Zinc finger protein 704 (ZNF704) in Homo sapiens

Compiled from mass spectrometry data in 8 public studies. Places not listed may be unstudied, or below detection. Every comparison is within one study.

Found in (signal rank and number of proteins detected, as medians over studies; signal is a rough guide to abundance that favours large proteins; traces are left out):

  SK-MEL-28 cells [no. 5000 of 11000 (1 study)]
  GSC456 glioblastoma stem cells [no. 4300 of 7000 (1 study)]
  iPSC-derived cardiomyocytes [no. 4100 of 6000 (1 study)]
  MEL202 R625G-DEG cells [no. 5000 of 7900 (1 study)]
  Merkel cell carcinoma xenograft tumor (Homo sapiens with Mus musculus) [no. 6900 of 11000 (1 study)]
  HCT116 cells [no. 7400 of 11000 (1 study)]

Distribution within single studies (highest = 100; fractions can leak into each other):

  COG-LL-355h cells 100, 697 cells 91, COG-LL-394h cells 91, SUP-B15 cells 81, down to MOLT-16 cells 11

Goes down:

  human GSC456 glioblastoma stem cells; YRDC knockdown vs control knockdown, both in high threonine medium: 1.9-fold (n=4)

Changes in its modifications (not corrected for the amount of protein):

  S228 and/or Y235 phosphorylation (Q6ZNC4): human HEK293 cells; 14H SGK inhibitor vs DMSO, both with IGF1: 1.4-fold lower (n=3)
  S294 phosphorylation (Q6ZNC4): human HaCaT cells; 10% serum (10 min) vs untreated: 3.9-fold higher (n=4)
  S77 phosphorylation (Q6ZNC4): human HaCaT cells; 10% serum (10 min) vs untreated: 71-fold higher (n=4)
  S97 phosphorylation (Q6ZNC4): human DLD-1 cells; 10% serum (10 min) vs untreated: 3.7-fold lower (n=4)
  S97 phosphorylation (Q6ZNC4): human HaCaT cells; 10% serum (10 min) vs untreated: 1.5-fold higher (n=4)